**Candida albicans MHR1 (Large ribosomal subunit protein mL67)**

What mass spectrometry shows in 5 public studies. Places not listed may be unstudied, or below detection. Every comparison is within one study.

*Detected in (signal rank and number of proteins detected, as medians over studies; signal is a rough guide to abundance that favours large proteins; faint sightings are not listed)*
cultured cells	rank 930 of 3600 (3 studies, 770 to 1200)
bone marrow-derived macrophages (Mus musculus with Candida albicans)	rank 3700 of 9300 (1 study)

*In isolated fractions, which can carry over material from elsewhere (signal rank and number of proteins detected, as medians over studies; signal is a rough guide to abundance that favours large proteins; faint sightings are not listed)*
cultured cells, mitochondria	rank 570 of 2000 (1 study)